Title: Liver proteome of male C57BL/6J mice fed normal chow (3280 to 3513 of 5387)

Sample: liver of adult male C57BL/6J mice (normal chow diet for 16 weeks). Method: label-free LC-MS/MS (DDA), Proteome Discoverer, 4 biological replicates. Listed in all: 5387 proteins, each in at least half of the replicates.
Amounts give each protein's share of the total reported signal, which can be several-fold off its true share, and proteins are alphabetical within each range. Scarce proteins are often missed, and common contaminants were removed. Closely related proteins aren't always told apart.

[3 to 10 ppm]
* RIKEN cDNA 2900026A02 gene (2900026A02Rik)
* Immnuoglobulin kappa light chain (A2NVE9)
* Abl interactor 1 (Abi1)
* Arf-GAP with coiled-coil, ANK repeat and PH domain-containing protein (Acap2)
* Acid phosphatase 2, lysosomal (Acp2)
* Fatty acid CoA ligase Acsl3 (Acsl3)
* Actin, aortic smooth muscle (Acta2)
* Acylphosphatase-2 (Acyp2)
* Adhesion G protein-coupled receptor L2 (Adgrl2)
* Progestin and adipoQ receptor family member II (Adipor2)
* Spata5 protein (Afg2a)
* Mitochondrial inner membrane m-AAA protease component AFG3L1 (Afg3l1)
* Afamin (Afm)
* Aldo-keto reductase family 1, member B10 (aldose reductase) (Akr1b10)
* 5-aminolevulinate synthase (Alas2)
* Beta-2-glycoprotein 1 (Apoh)
* ADP-ribosylation factor-like protein 8A (Arl8a)
* Arrestin, beta 1 (Arrb1)
* Arylsulfatase A (Arsa)
* Splicing regulator ARVCF (Arvcf)
* ArfGAP with SH3 domain, ankyrin repeat and PH domain 2 (Asap2)
* Isoaspartyl peptidase/L-asparaginase (Asrgl1)
* ATP synthase F(1) complex subunit epsilon, mitochondrial (Atp5f1e)
* Copper-transporting ATPase 2 (Atp7b)
* ubiquitinyl hydrolase 1 (Atxn3)
* Ataxin-7-like protein 3B (Atxn7l3b)
* Beta-2-microglobulin (B2m)
* BRISC and BRCA1-A complex member 2 (Babam2)
* BAG family molecular chaperone regulator 5 (Bag5)
* Carotenoid-cleaving dioxygenase, mitochondrial (Bco2)
* Lys-63-specific deubiquitinase BRCC36 (Brcc3)
* eIF5-mimic protein 1 (Bzw2)
* Complement component 1, s subcomponent 1 (C1s1)
* Complement component C7 (C7)
* Calcium-binding protein 39-like (Cab39l)
* Calmodulin-regulated spectrin-associated protein 3 (Camsap3)
* Coiled-coil domain-containing protein 90B, mitochondrial (Ccdc90b)
* Coiled-coil domain-containing protein 97 (Ccdc97)
* Parafibromin (Cdc73)
* Cyclin-dependent kinase 9 (Cdk9)
* Chitinase-like protein 4 (Chil4)
* Charged multivesicular body protein 3 (Chmp3)
* Lipid scramblase CLPTM1L (Clptm1l)
* Conserved oligomeric Golgi complex subunit 2 (Cog2)
* Conserved oligomeric Golgi complex subunit 8 (Cog8)
* COMM domain-containing protein 10 (Commd10)
* cAMP response element binding protein (Creb1)
* Pentraxin family member (Crp)
* Casein kinase 1, alpha 1 (Csnk1a1)
* Casein kinase II subunit beta (Csnk2b)
* Carboxy-terminal domain RNA polymerase II polypeptide A small phosphatase 1 (Ctdsp1)
* CWF19-like protein 1 (Cwf19l1)
* FAD-binding FR-type domain-containing protein (Cybb)
* RNA helicase (Ddx3y)
* DENN domain-containing protein 4C (Dennd4c)
* Exosome complex exonuclease RRP44 (Dis3)
* Protein DOP1B (Dop1b)
* Protein C-mannosyl-transferase DPY19L1 (Dpy19l1)
* Dual specificity protein phosphatase 23 (Dusp23)
* 116 kDa U5 small nuclear ribonucleoprotein component (Eftud2)
* ER membrane protein complex subunit 6 (Emc6)
* Epiplakin 1 (Eppk1)
* ERBB receptor feedback inhibitor 1 (Errfi1)
* Ig-like domain-containing protein (Esam)
* Exocyst complex component 2 (Exoc2)
* Exosome complex component RRP4 (Exosc2)
* Junctional adhesion molecule A (F11r)
* Family with sequence similarity 184, member A (Fam184a)
* Ferredoxin-2, mitochondrial (Fdx2)
* FH1/FH2 domain-containing protein 1 (Fhod1)
* Acyl-coenzyme A diphosphatase FITM2 (Fitm2)
* Dimethylaniline monooxygenase [N-oxide-forming] 2 (Fmo2)
* Dimethylaniline monooxygenase [N-oxide-forming] 4 (Fmo4)
* Fascin (Fscn1)
* Far upstream element (FUSE) binding protein 3 (Fubp3)
* FMR1 autosomal homolog 2 (Fxr2)
* Glutathione hydrolase 5 proenzyme (Ggt5)
* GH3 domain-containing protein (Ghdc)
* Predicted gene 7324 (Gm7324)
* Golgin subfamily A member 7 (Golga7)
* PDZ GRASP-type domain-containing protein (Gorasp1)
* Growth factor receptor bound protein 14 (Grb14)
* Guanylate cyclase soluble subunit beta-1 (Gucy1b1)
* Hdac6 protein (Hdac6)
* Huntingtin-interacting protein 1 (Hip1)
* High mobility group box 3 (Hmgb3)
* Hsp70-binding protein 1 (Hspbp1)
* Huntingtin (Htt)
* Ig-like domain-containing protein (I6L998)
* Interferon-induced protein with tetratricopeptide repeats 1 (Ifit1)
* Inhibitor of nuclear factor kappa-B kinase subunit beta (Ikbkb)
* Inhibitor of kappaB kinase gamma (Ikbkg)
* Integrin beta-2 (Itgb2)
* Intersectin 2 (Itsn2)
* Tyrosine-protein kinase (Jak1)
* KN motif and ankyrin repeat domain-containing protein 2 (Kank2)
* KN motif and ankyrin repeat domains 3 (Kank3)
* Glutathione S-transferase LANCL1 (Lancl1)
* LEM domain-containing protein 2 (Lemd2)
* Lactotransferrin (Ltf)
* E3 ubiquitin-protein ligase listerin (Ltn1)
* PDZ domain-containing protein (Magix)
* Mitogen-activated protein kinase kinase kinase kinase 5 (Map4k5)
* Microtubule-associated protein (Mapre3)
* Mannose-binding protein A (Mbl1)
* Muscleblind like splicing factor 1 (Mbnl1)
* Methyl-CpG-binding protein 2 (Mecp2)
* Alpha-1,6-mannosyl-glycoprotein 2-beta-N-acetylglucosaminyltransferase (Mgat2)
* Glutathione S-transferase 3, mitochondrial (Mgst3)
* MIF4G domain-containing protein (Mif4gd)
* MAX-like protein X (Mlx)
* MORC family CW-type zinc finger protein 3 (Morc3)
* Large ribosomal subunit protein uL16m (Mrpl16)
* Large ribosomal subunit protein mL54 (Mrpl54)
* Small ribosomal subunit protein bS1m (Mrps28)
* Myotubularin phosphatase domain-containing protein (Mtmr9)
* Myosin-4 (Myh4)
* Myoferlin (Myof)
* N-acetylated alpha-linked acidic dipeptidase 2 (Naalad2)
* Nuclear cap-binding protein subunit 1 (Ncbp1)
* NADH dehydrogenase [ubiquinone] 1 beta subcomplex subunit 1 (Ndufb1)
* NHL repeat-containing protein 3 (Nhlrc3)
* NudC-like protein (Nudcd3)
* OTU domain-containing protein 4 (Otud4)
* Ubiquitin thioesterase otulin (Otulin)
* Pantothenate kinase 2, mitochondrial (Pank2)
* Beta-parvin (Parvb)
* Protein PBDC1 (Pbdc1)
* 3-phosphoinositide-dependent protein kinase 1 (Pdpk1)
* Astrocytic phosphoprotein PEA-15 (Pea15)
* Peroxisomal membrane protein 11C (Pex11g)
* Peroxisomal targeting signal 2 receptor (Pex7)
* Geranylgeranyl transferase type-1 subunit beta (Pggt1b)
* Phosphatidylinositol 5-phosphate 4-kinase type-2 gamma (Pip4k2c)
* E3 ubiquitin-protein ligase Praja-1 (Pja1)
* Group XIIB phospholipase A2-like protein (Pla2g12b)
* Perilipin-5 (Plin5)
* Plasmalemma vesicle associated protein (Plvap)
* Patatin-like phospholipase domain-containing protein 6 (Pnpla6)
* Calcium-independent phospholipase A2-gamma (Pnpla8)
* DNA-directed RNA polymerase II subunit RPB2 (Polr2b)
* Peptidyl-prolyl cis-trans isomerase (Ppil1)
* RING-type E3 ubiquitin-protein ligase PPIL2 (Ppil2)
* Protein phosphatase Mn(2+)-dependent 1K (Ppm1k)
* Protein phosphatase 4, regulatory subunit 1 (Ppp4r1)
* Lysosomal thioesterase PPT2 (Ppt2)
* Protein phosphatase PTC7 homolog (Pptc7)
* 5'-AMP-activated protein kinase catalytic subunit alpha-1 (Prkaa1)
* Vitamin K-dependent protein C (Proc)
* Prolyl-tRNA synthetase associated domain-containing protein 1 (Prorsd1)
* Periodic tryptophan protein 1 homolog (Pwp1)
* Double-strand-break repair protein rad21 homolog (Rad21)
* Retinoic acid early-inducible protein 1-delta (Raet1d)
* Ras interacting protein 1 (Rasip1)
* Ribonucleoprotein, PTB-binding 1 (Raver1)
* RanBP-type and C3HC4-type zinc finger-containing protein 1 (Rbck1)
* Ribokinase (Rbks)
* RNA-binding protein 26 (Rbm26)
* RNA-binding protein 27 (Rbm27)
* RNA-binding protein with multiple splicing 2 (Rbpms2)
* E3 ubiquitin-protein ligase RBX1 (Rbx1)
* RalBP1-associated Eps domain-containing protein 1 (Reps1)
* Ribosomal oxygenase 2 (Riox2)
* Ribonuclease T2B (Rnaset2b)
* E3 ubiquitin ligase Rnf121 (Rnf121)
* Ras-related GTP-binding protein A (Rraga)
* Ras-related protein R-Ras2 (Rras2)
* S phase cyclin A-associated protein in the ER (Scaper)
* Protein SCO2 homolog, mitochondrial (Sco2)
* Succinate dehydrogenase [ubiquinone] cytochrome b small subunit, mitochondrial (Sdhd)
* Thioredoxin reductase-like selenoprotein T (Selenot)
* Selenoprotein W (Selenow)
* Swi5-dependent recombination DNA repair protein 1 homolog (Sfr1)
* Mutant heparan N-sulfatase (Sgsh)
* Leucine-rich repeat protein SHOC-2 (Shoc2)
* SHROOM2 (Shroom2)
* SLAIN motif-containing protein 2 (Slain2)
* Solute carrier family 25 member 16 (Slc25a16)
* Proton-coupled zinc antiporter SLC30A1 (Slc30a1)
* Copper transport protein (Slc31a1)
* Sphingomyelin phosphodiesterase (Smpd1)
* WD40 repeat-containing protein SMU1 (Smu1)
* Vacuolar-sorting protein SNF8 (Snf8)
* NHP2-like protein 1 (Snu13)
* Maspardin (Spg21)
* Signal peptide peptidase-like 2A (Sppl2a)
* Squalene monooxygenase (Sqle)
* Sequestosome-1 (Sqstm1)
* Lactosylceramide alpha-2,3-sialyltransferase (St3gal5)
* Signal transducing adapter molecule 2 (Stam2)
* START domain containing 7 (Stard7)
* Small ubiquitin-related modifier 1 (Sumo1)
* Synaptotagmin-like protein 4-a (Sytl4)
* Transport and Golgi organization 2 homolog (Tango2)
* Tax1-binding protein 3 (Tax1bp3)
* TBC1 domain family member 24 (Tbc1d24)
* Tubulin-specific chaperone D (Tbcd)
* Tubulin-specific chaperone E (Tbce)
* Tdrkh protein (Tdrkh)
* L-threonine aldolase (Tha1)
* Thrombospondin 1 (Thbs1)
* 9630033F20Rik protein (Tigar)
* Tight junction protein ZO-3 (Tjp3)
* Transmembrane and coiled coil domains 1 (Tmcc1)
* Transmembrane protein 160 (Tmem160)
* Transmembrane protein 176B (Tmem176b)
* Transmembrane protein 43 (Tmem43)
* Sigma intracellular receptor 2 (Tmem97)
* Thioredoxin domain containing 13 (Tmx4)
* Transportin-2 (Tnpo2)
* Tensin-2 (Tns2)
* Tensin-3 (Tns3)
* Trafficking protein particle complex subunit 5 (Trappc5)
* Tripartite motif-containing 2 (Trim2)
* tRNA (adenine(58)-N(1))-methyltransferase non-catalytic subunit TRM6 (Trmt6)
* non-specific serine/threonine protein kinase (Trp53rkb)
* Golgi apparatus membrane protein TVP23 homolog B (Tvp23b)
* Ubiquitin-conjugating enzyme E2D 3 (Ube2d3)
* UBC core domain-containing protein (Ube2j1)
* Ubiquitin domain-containing protein UBFD1 (Ubfd1)
* Ubiquilin-4 (Ubqln4)
* Vesicle transport protein USE1 (Use1)
* ubiquitinyl hydrolase 1 (Usp8)
* Vesicle-associated membrane protein 5 (Vamp5)
* Vitamin K epoxide reductase complex subunit 1-like protein 1 (Vkorc1l1)
* Intermembrane lipid transfer protein VPS13A (Vps13a)
* Vacuolar protein sorting 13D (Vps13d)
* Vacuolar protein sorting-associated protein 45 (Vps45)
* vesicle-fusing ATPase (Vps4a)
* Vacuolar protein sorting-associated protein VTA1 homolog (Vta1)
* Vesicle transport through interaction with t-SNAREs homolog 1A (Vti1a)
* WD repeat domain 26 (Wdr26)
* WD repeat-containing protein 44 (Wdr44)
* BUB3-interacting and GLEBS motif-containing protein ZNF207 (Znf207)